**Sus scrofa SVIL – Supervillin [A0A287BT51]**

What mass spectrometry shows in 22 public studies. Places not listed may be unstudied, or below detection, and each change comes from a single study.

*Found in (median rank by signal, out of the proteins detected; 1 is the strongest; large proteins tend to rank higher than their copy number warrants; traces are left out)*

artery — #160 of 2100 (1 study)
skeletal muscle — #160 of 780 (1 study)
ileal contents — #93 of 270 (1 study)
anterior pituitary cells — #740 of 6400 (1 study)
longissimus dorsi muscle — #870 of 5100 (1 study)
fermented sausage (Sus scrofa with Lactococcus lactis) — #580 of 1900 (1 study)
right ventricle — #1100 of 5000 (1 study)
skeletal muscle — #910 of 3000 (1 study)
right atrium — #1200 of 5200 (1 study)
heart — #630 of 1400 (1 study)
left ventricle — #1200 of 5000 (1 study)
left atrium — #1300 of 5200 (1 study)
heart left ventricle — #920 of 2400 (2 studies, 610 to 1200)
endometrium — #1500 of 5100 (1 study)
heart — #1200 of 2400 (1 study)
lung lower lobe — #1500 of 3200 (1 study)
lung — #2100 of 6100 (1 study)
lung upper lobe — #1500 of 2900 (1 study)
airway leukocytes — #1400 of 2400 (1 study)
lung — #2100 of 4600 (1 study)
ileum — #2100 of 3300 (1 study)
pancreatic ductal organoids — #3500 of 8300 (1 study)
pancreas — #3800 of 6500 (2 studies, 3700 to 3800)

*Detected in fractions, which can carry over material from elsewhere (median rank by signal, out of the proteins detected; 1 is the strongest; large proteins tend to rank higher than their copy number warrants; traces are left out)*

artery, decellularized extracellular matrix — #240 of 2400 (1 study)

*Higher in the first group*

storage at 10 C for 72 hours vs fresh — exudate from pork longissimus lumborum muscle, peptides below 10 kDa — 2.3× (n=3)

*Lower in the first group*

storage at -2 C for 25 days vs fresh — exudate from pork longissimus lumborum muscle, peptides below 10 kDa — quantified only in fresh (n=3)
storage at 4 C for 15 days vs fresh — exudate from pork longissimus lumborum muscle, peptides below 10 kDa — quantified only in fresh (n=3)